Protein abundance in the membrane fraction of human MDA-MB-231 breast cancer cells on transwell filters (1 to 269 of 4313)

MDA-MB-231 breast cancer cells were grown on collagen-coated 3 µm pore transwell filters with pores closed or open, and open pores allow protrusions to form. Light-labelled cells were pulsed for 4 hours with medium or heavy SILAC amino acids, and the lysates were mixed before being fractionated by serial detergent solubilization. This page covers the membrane fraction, with abundance estimated by iBAQ across pre-existing and newly made protein together.

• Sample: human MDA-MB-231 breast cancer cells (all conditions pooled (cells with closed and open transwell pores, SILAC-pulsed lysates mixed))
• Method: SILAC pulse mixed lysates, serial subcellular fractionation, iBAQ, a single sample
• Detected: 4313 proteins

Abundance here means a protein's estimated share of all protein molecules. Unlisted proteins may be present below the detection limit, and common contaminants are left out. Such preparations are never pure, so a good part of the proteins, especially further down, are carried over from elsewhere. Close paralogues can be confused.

1. Actin, cytoplasmic 1 (ACTB)  41000 ppm
2. 60 kDa heat shock protein, mitochondrial (HSPD1)  25000 ppm
3. Annexin A2 (ANXA2/ANXA2P2)  24000 ppm
4. 10 kDa heat shock protein, mitochondrial (HSPE1)  23000 ppm
5. Galectin-1 (LGALS1)  15000 ppm
6. Endoplasmic reticulum chaperone BiP (HSPA5)  13000 ppm
7. Protein S100-A6 (S100A6)  13000 ppm
8. Prothymosin alpha (PTMA)  10000 ppm
9. Peptidyl-prolyl cis-trans isomerase A (PPIA)  9900 ppm
10. ATP synthase F(1) complex subunit beta, mitochondrial (ATP5F1B)  9600 ppm
11. Myeloid-derived growth factor (MYDGF)  8900 ppm
12. ATP synthase F(1) complex subunit alpha, mitochondrial (ATP5F1A)  7700 ppm
13. Malate dehydrogenase, mitochondrial (MDH2)  7000 ppm
14. ATP synthase F(1) complex subunit delta, mitochondrial (ATP5F1D)  6900 ppm
15. Protein disulfide-isomerase A3 (PDIA3)  6900 ppm
16. Tubulin beta chain (TUBB)  6500 ppm
17. Vimentin (VIM)  6300 ppm
18. Nucleophosmin (NPM1)  6000 ppm
19. Alpha-enolase (ENO1)  6000 ppm
20. Cofilin-1 (CFL1)  5800 ppm
21. SH3 domain-binding glutamic acid-rich-like protein 3 (SH3BGRL3)  5400 ppm
22. Thymosin beta-4 (TMSB4X)  5400 ppm
23. Vesicle-associated membrane protein 3 (VAMP3)  5300 ppm
24. 14-3-3 protein zeta/delta (YWHAZ)  5200 ppm
25. Stress-70 protein, mitochondrial (HSPA9)  5200 ppm
26. Tubulin alpha-1B chain (TUBA1B)  4900 ppm
27. Pyruvate kinase PKM (PKM)  4800 ppm
28. Heat shock cognate 71 kDa protein (HSPA8)  4700 ppm
29. Protein disulfide-isomerase (P4HB)  4600 ppm
30. Small ubiquitin-related modifier 2 (SUMO2)  4500 ppm
31. L-lactate dehydrogenase A chain (LDHA)  4500 ppm
32. Guanine nucleotide-binding protein G(I)/G(S)/G(O) subunit gamma-12 (GNG12)  4300 ppm
33. Thioredoxin domain-containing protein 5 (TXNDC5)  4300 ppm
34. Prohibitin 1 (PHB1)  4200 ppm
35. Large ribosomal subunit protein eL29 (RPL29)  4200 ppm
36. HLA class I histocompatibility antigen, A alpha chain (HLA-A)  4200 ppm
37. Small ribosomal subunit protein uS11 (RPS14)  4200 ppm
38. Histone H2B type 1-H (H2BC9/H2BC18)  4100 ppm
39. Heat shock protein HSP 90-beta (HSP90AB1)  4100 ppm
40. ATP synthase F(0) complex subunit e, mitochondrial (ATP5ME)  4100 ppm
41. Endoplasmin (HSP90B1)  4100 ppm
42. Peptidyl-prolyl cis-trans isomerase FKBP1A (FKBP1A)  4100 ppm
43. Large ribosomal subunit protein eL22 (RPL22)  4000 ppm
44. Single-stranded DNA-binding protein, mitochondrial (SSBP1)  4000 ppm
45. Heat shock protein beta-1 (HSPB1)  4000 ppm
46. Ras-related protein Rab-11B (RAB11B/RAB11A)  4000 ppm
47. Sodium/potassium-transporting ATPase subunit alpha-1 (ATP1A1)  3900 ppm
48. Solute carrier family 2, facilitated glucose transporter member 1 (SLC2A1)  3900 ppm
49. Non-selective voltage-gated ion channel VDAC1 (VDAC1)  3800 ppm
50. Ubiquitin-ribosomal protein eS31 fusion protein (RPS27A)  3700 ppm
51. Tropomyosin alpha-3 chain (TPM3)  3700 ppm
52. Caveolin-1 (CAV1)  3600 ppm
53. Glucosidase 2 subunit beta (PRKCSH)  3500 ppm
54. Transmembrane emp24 domain-containing protein 10 (TMED10)  3500 ppm
55. Keratin, type I cytoskeletal 18 (KRT18)  3500 ppm
56. Tubulin-specific chaperone A (TBCA)  3500 ppm
57. Elongation factor 1-alpha 1 (EEF1A1/EEF1A1P5)  3500 ppm
58. Cytoskeleton-associated protein 4 (CKAP4)  3400 ppm
59. Non-selective voltage-gated ion channel VDAC2 (VDAC2)  3300 ppm
60. Cell division control protein 42 homolog (CDC42)  3300 ppm
61. Small ribosomal subunit protein uS10 (RPS20)  3300 ppm
62. Vesicle-associated membrane protein 8 (VAMP8)  3200 ppm
63. Small ribosomal subunit protein eS28 (RPS28)  3200 ppm
64. Transitional endoplasmic reticulum ATPase (VCP)  3200 ppm
65. Cytochrome c oxidase subunit 2 (MT-CO2)  3000 ppm
66. Large ribosomal subunit protein uL30 (RPL7)  3000 ppm
67. Thioredoxin-dependent peroxide reductase, mitochondrial (PRDX3)  3000 ppm
68. Rho GDP-dissociation inhibitor 1 (ARHGDIA)  2800 ppm
69. Caveolae-associated protein 1 (CAVIN1)  2700 ppm
70. Cytochrome c oxidase subunit 4 isoform 1, mitochondrial (COX4I1)  2600 ppm
71. Large ribosomal subunit protein eL30 (RPL30)  2600 ppm
72. Small ribosomal subunit protein eS27 (RPS27)  2500 ppm
73. Calreticulin (CALR)  2400 ppm
74. Glutamate dehydrogenase 1, mitochondrial (GLUD1/GLUD2)  2400 ppm
75. Guanine nucleotide-binding protein G(I)/G(S)/G(T) subunit beta-1 (GNB1)  2400 ppm
76. Myosin light polypeptide 6 (MYL6)  2400 ppm
77. Stathmin (STMN1)  2300 ppm
78. 14-3-3 protein epsilon (YWHAE)  2300 ppm
79. Large ribosomal subunit protein uL23 (RPL23A)  2200 ppm
80. ADP/ATP translocase 2 (SLC25A5)  2200 ppm
81. Stomatin-like protein 2, mitochondrial (STOML2)  2200 ppm
82. Cytochrome b-c1 complex subunit 6, mitochondrial (UQCRH)  2200 ppm
83. Translocon-associated protein subunit gamma (SSR3)  2000 ppm
84. Poly(rC)-binding protein 1 (PCBP1)  2000 ppm
85. Translocon-associated protein subunit delta (SSR4)  2000 ppm
86. Large ribosomal subunit protein uL11 (RPL12)  2000 ppm
87. Prohibitin-2 (PHB2)  1900 ppm
88. 14-3-3 protein theta (YWHAQ)  1900 ppm
89. Small ribosomal subunit protein eS8 (RPS8)  1900 ppm
90. Integrin beta-1 (ITGB1)  1900 ppm
91. Ras-related protein Rab-14 (RAB14)  1900 ppm
92. Secretory carrier-associated membrane protein 3 (SCAMP3)  1800 ppm
93. Large ribosomal subunit protein eL31 (RPL31)  1800 ppm
94. CD44 antigen (CD44)  1800 ppm
95. 14-3-3 protein beta/alpha (YWHAB)  1800 ppm
96. Annexin A1 (ANXA1)  1800 ppm
97. Profilin-1 (PFN1)  1800 ppm
98. Protein disulfide-isomerase A4 (PDIA4)  1800 ppm
99. Guanine nucleotide-binding protein G(i) subunit alpha-2 (GNAI2)  1800 ppm
100. Dihydrolipoyl dehydrogenase, mitochondrial (DLD)  1800 ppm
101. Neutral cholesterol ester hydrolase 1 (NCEH1)  1800 ppm
102. Ornithine aminotransferase, mitochondrial (OAT)  1700 ppm
103. Diablo IAP-binding mitochondrial protein (DIABLO)  1700 ppm
104. Adipocyte plasma membrane-associated protein (APMAP)  1700 ppm
105. 14-3-3 protein sigma (SFN)  1700 ppm
106. T-complex protein 1 subunit gamma (CCT3)  1700 ppm
107. Elongation factor Tu, mitochondrial (TUFM)  1700 ppm
108. Guanine nucleotide-binding protein G(I)/G(S)/G(T) subunit beta-2 (GNB2)  1700 ppm
109. Neutral alpha-glucosidase AB (GANAB)  1700 ppm
110. Calumenin (CALU)  1700 ppm
111. Protein disulfide-isomerase A6 (PDIA6)  1600 ppm
112. Ribosomal protein eL42-like (RPL36AL)  1600 ppm
113. Large ribosomal subunit protein eL13 (RPL13)  1600 ppm
114. Serine/arginine-rich splicing factor 3 (SRSF3)  1600 ppm
115. Tubulin beta-4B chain (TUBB4B)  1600 ppm
116. Solute carrier family 25 member 3 (SLC25A3)  1600 ppm
117. Dolichyl-diphosphooligosaccharide--protein glycosyltransferase subunit 1 (RPN1)  1600 ppm
118. Sarcoplasmic/endoplasmic reticulum calcium ATPase 2 (ATP2A2)  1500 ppm
119. Large ribosomal subunit protein uL16 (RPL10)  1500 ppm
120. Annexin A5 (ANXA5)  1500 ppm
121. CD59 glycoprotein (CD59)  1500 ppm
122. Peptidyl-prolyl cis-trans isomerase FKBP2 (FKBP2)  1500 ppm
123. SRA stem-loop-interacting RNA-binding protein, mitochondrial (SLIRP)  1500 ppm
124. GTP-binding nuclear protein Ran (RAN)  1500 ppm
125. Nucleolin (NCL)  1500 ppm
126. Large ribosomal subunit protein eL6 (RPL6)  1500 ppm
127. Large ribosomal subunit protein uL5 (RPL11)  1500 ppm
128. Chromobox protein homolog 3 (CBX3)  1400 ppm
129. Integrin alpha-3 (ITGA3)  1400 ppm
130. Eukaryotic initiation factor 4A-I (EIF4A1)  1400 ppm
131. Protein NDRG1 (NDRG1)  1400 ppm
132. Large ribosomal subunit protein eL18 (RPL18)  1400 ppm
133. Oxygen-dependent coproporphyrinogen-III oxidase, mitochondrial (CPOX)  1400 ppm
134. Proliferating cell nuclear antigen (PCNA)  1400 ppm
135. Macrophage-capping protein (CAPG)  1400 ppm
136. Peroxiredoxin-1 (PRDX1)  1400 ppm
137. Thioredoxin-related transmembrane protein 1 (TMX1)  1300 ppm
138. Cytochrome b-c1 complex subunit 1, mitochondrial (UQCRC1)  1300 ppm
139. Pyruvate carboxylase, mitochondrial (PC)  1300 ppm
140. Staphylococcal nuclease domain-containing protein 1 (SND1)  1300 ppm
141. Large ribosomal subunit protein eL15 (RPL15)  1300 ppm
142. Small integral membrane protein 13 (SMIM13)  1300 ppm
143. Small ribosomal subunit protein eS21 (RPS21)  1200 ppm
144. Perilipin-3 (PLIN3)  1200 ppm
145. Aspartate aminotransferase, mitochondrial (GOT2)  1200 ppm
146. Heat shock 70 kDa protein 6 (HSPA6/HSPA7)  1200 ppm
147. Serine hydroxymethyltransferase, mitochondrial (SHMT2)  1200 ppm
148. Large ribosomal subunit protein eL8 (RPL7A)  1200 ppm
149. Membrane-bound acylglycerophosphatidylinositol O-acyltransferase MBOAT7 (MBOAT7)  1200 ppm
150. Vesicle-trafficking protein SEC22b (SEC22B)  1200 ppm
151. Succinate dehydrogenase [ubiquinone] flavoprotein subunit, mitochondrial (SDHA)  1200 ppm
152. Elongation factor 1-delta (EEF1D)  1200 ppm
153. B-cell receptor-associated protein 31 (BCAP31)  1200 ppm
154. Dihydrolipoyllysine-residue succinyltransferase component of 2-oxoglutarate dehydrogenase complex, mitochondrial (DLST)  1200 ppm
155. COX assembly mitochondrial protein homolog (CMC1)  1200 ppm
156. Cytochrome c oxidase assembly protein COX20, mitochondrial (COX20)  1200 ppm
157. 14-3-3 protein gamma (YWHAG)  1200 ppm
158. Large neutral amino acids transporter small subunit 1 (SLC7A5)  1200 ppm
159. Ribosome-binding protein 1 (RRBP1)  1200 ppm
160. PRA1 family protein 2 (PRAF2)  1200 ppm
161. Leucine-rich repeat-containing protein 59 (LRRC59)  1100 ppm
162. Endoplasmic reticulum resident protein 44 (ERP44)  1100 ppm
163. Ceramide synthase 2 (CERS2)  1100 ppm
164. Beta-2-microglobulin (B2M)  1100 ppm
165. Cytochrome c oxidase subunit 5B, mitochondrial (COX5B)  1100 ppm
166. L-lactate dehydrogenase B chain (LDHB)  1100 ppm
167. Dynein light chain roadblock-type 1 (DYNLRB1/DYNLRB2)  1100 ppm
168. ATPase inhibitor, mitochondrial (ATP5IF1)  1100 ppm
169. Pyruvate dehydrogenase E1 component subunit alpha, somatic form, mitochondrial (PDHA1)  1100 ppm
170. Peptide deformylase, mitochondrial (PDF)  1100 ppm
171. Thioredoxin (TXN)  1100 ppm
172. Ubiquitin-conjugating enzyme E2 N (UBE2N/UBE2NL)  1100 ppm
173. Small ribosomal subunit protein eS6 (RPS6)  1100 ppm
174. Thymosin beta-10 (TMSB10)  1100 ppm
175. Electron transfer flavoprotein subunit beta (ETFB)  1100 ppm
176. Small ribosomal subunit protein uS2 (RPSA)  1100 ppm
177. F-actin-capping protein subunit alpha-1 (CAPZA1)  1100 ppm
178. Basigin (BSG)  1100 ppm
179. Cathepsin D (CTSD)  1100 ppm
180. Transketolase (TKT)  1100 ppm
181. Large ribosomal subunit protein uL2 (RPL8)  1100 ppm
182. High mobility group protein HMG-I/HMG-Y (HMGA1)  1000 ppm
183. Eukaryotic translation initiation factor 5A-1 (EIF5A/EIF5AL1)  1000 ppm
184. Eukaryotic translation initiation factor 6 (EIF6)  1000 ppm
185. Brain acid soluble protein 1 (BASP1)  1000 ppm
186. Ras-related protein Rab-1A (RAB1A)  1000 ppm
187. Adenosine 5'-monophosphoramidase HINT2 (HINT2)  1000 ppm
188. 3-hydroxyacyl-CoA dehydrogenase type-2 (HSD17B10)  1000 ppm
189. Alpha-actinin-4 (ACTN4)  1000 ppm
190. Peroxiredoxin-4 (PRDX4)  1000 ppm
191. T-complex protein 1 subunit epsilon (CCT5)  1000 ppm
192. Protein YIPF5 (YIPF5)  1000 ppm
193. Phosphoglycerate kinase 1 (PGK1)  1000 ppm
194. Microtubule-associated protein RP/EB family member 1 (MAPRE1)  1000 ppm
195. U6 snRNA-associated Sm-like protein LSm3 (LSM3)  990 ppm
196. Serine/arginine-rich splicing factor 1 (SRSF1)  980 ppm
197. U6 snRNA-associated Sm-like protein LSm5 (LSM5)  980 ppm
198. Acyl-CoA-binding protein (DBI)  970 ppm
199. Emerin (EMD)  960 ppm
200. Signal recognition particle 14 kDa protein (SRP14)  960 ppm
201. Calmodulin (CALM2)  950 ppm
202. Programmed cell death protein 5 (PDCD5)  950 ppm
203. Extended synaptotagmin-1 (ESYT1)  950 ppm
204. Cystatin-SN (CST1)  940 ppm
205. HIG1 domain family member 1A, mitochondrial (HIGD1A)  940 ppm
206. Secretory carrier-associated membrane protein 2 (SCAMP2)  930 ppm
207. T-complex protein 1 subunit beta (CCT2)  920 ppm
208. Small ribosomal subunit protein uS17 (RPS11)  920 ppm
209. Keratin, type II cytoskeletal 8 (KRT8)  910 ppm
210. Vesicle-associated membrane protein-associated protein B/C (VAPB)  900 ppm
211. Proteasome subunit alpha type-6 (PSMA6)  900 ppm
212. Cytochrome b-c1 complex subunit Rieske, mitochondrial (UQCRFS1)  900 ppm
213. Serine/arginine-rich splicing factor 6 (SRSF6)  890 ppm
214. Proteasome subunit alpha type-3 (PSMA3)  890 ppm
215. Protein FAM136A (FAM136A)  890 ppm
216. Destrin (DSTN)  880 ppm
217. Calnexin (CANX)  880 ppm
218. Phosphatidylserine synthase 2 (PTDSS2)  880 ppm
219. Myoferlin (MYOF)  880 ppm
220. Translocation protein SEC62 (SEC62)  880 ppm
221. Moesin (MSN)  870 ppm
222. Tissue factor (F3)  870 ppm
223. Aconitate hydratase, mitochondrial (ACO2)  870 ppm
224. Small nuclear ribonucleoprotein F (SNRPF)  860 ppm
225. Coatomer subunit zeta-1 (COPZ1)  860 ppm
226. Protein ERGIC-53 (LMAN1)  860 ppm
227. T-complex protein 1 subunit delta (CCT4)  860 ppm
228. Heterogeneous nuclear ribonucleoprotein K (HNRNPK)  850 ppm
229. Pyruvate dehydrogenase E1 component subunit beta, mitochondrial (PDHB)  850 ppm
230. Serpin H1 (SERPINH1)  850 ppm
231. Porimin (TMEM123)  850 ppm
232. Acetyl-CoA acetyltransferase, mitochondrial (ACAT1)  850 ppm
233. T-complex protein 1 subunit alpha (TCP1)  840 ppm
234. Tropomyosin alpha-4 chain (TPM4)  840 ppm
235. Complement component 1 Q subcomponent-binding protein, mitochondrial (C1QBP)  840 ppm
236. Ubiquitin-like protein NEDD8 (NEDD8)  840 ppm
237. Na(+)/H(+) exchange regulatory cofactor NHE-RF2 (NHERF2)  840 ppm
238. Clathrin light chain A (CLTA)  830 ppm
239. Ras-related protein Rab-6A (RAB6A)  830 ppm
240. Myeloid-associated differentiation marker (MYADM)  830 ppm
241. Syntaxin-7 (STX7)  820 ppm
242. Protein LYRIC (MTDH)  810 ppm
243. Alpha-ketoglutarate dehydrogenase component 4 (KGD4)  810 ppm
244. Adenylate kinase 2, mitochondrial (AK2)  800 ppm
245. Erlin-1 (ERLIN1)  800 ppm
246. LIM and SH3 domain protein 1 (LASP1)  790 ppm
247. Nucleosome assembly protein 1-like 1 (NAP1L1)  790 ppm
248. 14-3-3 protein eta (YWHAH)  790 ppm
249. Mannose-P-dolichol utilization defect 1 protein (MPDU1)  780 ppm
250. Hexokinase-1 (HK1)  780 ppm
251. Neutral amino acid transporter B(0) (SLC1A5)  780 ppm
252. Sorting nexin-3 (SNX3)  770 ppm
253. Delta(3,5)-Delta(2,4)-dienoyl-CoA isomerase, mitochondrial (ECH1)  770 ppm
254. Keratin, type I cytoskeletal 19 (KRT19)  770 ppm
255. Large ribosomal subunit protein uL6 (RPL9)  770 ppm
256. Adenylyl cyclase-associated protein 1 (CAP1)  760 ppm
257. Elongation factor 2 (EEF2)  760 ppm
258. Small ribosomal subunit protein eS7 (RPS7)  760 ppm
259. Translationally-controlled tumor protein (TPT1)  740 ppm
260. Inactive C-alpha-formylglycine-generating enzyme 2 (SUMF2)  740 ppm
261. Intercellular adhesion molecule 1 (ICAM1)  730 ppm
262. Myosin-9 (MYH9)  720 ppm
263. Eukaryotic translation initiation factor 4H (EIF4H)  720 ppm
264. Voltage-gated monoatomic cation channel TMEM109 (TMEM109)  710 ppm
265. Cytochrome c oxidase assembly factor 3 homolog, mitochondrial (COA3)  710 ppm
266. Enoyl-CoA delta isomerase 2 (ECI2)  700 ppm
267. Nucleoside diphosphate kinase B (NME2)  700 ppm
268. T-complex protein 1 subunit zeta (CCT6A)  690 ppm
269. Large ribosomal subunit protein eL19 (RPL19)  690 ppm

The fraction collects organelle membranes as well as the plasma membrane. Mitochondrial proteins (HSPD1, HSPE1, ATP synthase subunits, MDH2, VDAC1), ER lumenal chaperones (HSPA5, PDIA3, P4HB, HSP90B1) and surface proteins such as ATP1A1, SLC2A1 and HLA-A rank prominently. Abundant cytosolic proteins like actin still feature strongly, so this is a crude fraction.